Title: I79_023615 – Procollagen-lysine,2-oxoglutarate 5-dioxygenase 1, Cricetulus griseus

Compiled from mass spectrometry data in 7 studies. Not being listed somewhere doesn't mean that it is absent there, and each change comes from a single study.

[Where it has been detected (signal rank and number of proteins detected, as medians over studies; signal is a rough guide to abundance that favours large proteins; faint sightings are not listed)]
CHO-K1GS cells: #310 of 4700 (1 study)
CHO-K1 cells: #710 of 4400 (3 studies, 400 to 1000)
CHO cells: #690 of 1100 (1 study)

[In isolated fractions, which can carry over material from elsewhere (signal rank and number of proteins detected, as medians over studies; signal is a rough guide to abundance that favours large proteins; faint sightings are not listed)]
CHO cells, culture medium: #210 of 1400 (1 study)
CHO cells, subcellular fractions pooled: #550 of 4600 (1 study)

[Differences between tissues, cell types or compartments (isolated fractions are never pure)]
small extracellular vesicles vs microvesicles, late death phase [Cricetulus griseus CHO-K1 cells]: quantified only in EV late death (n=2)
small extracellular vesicles vs soluble host cell protein, late death phase [Cricetulus griseus CHO-K1 cells]: quantified only in EV late death (n=2)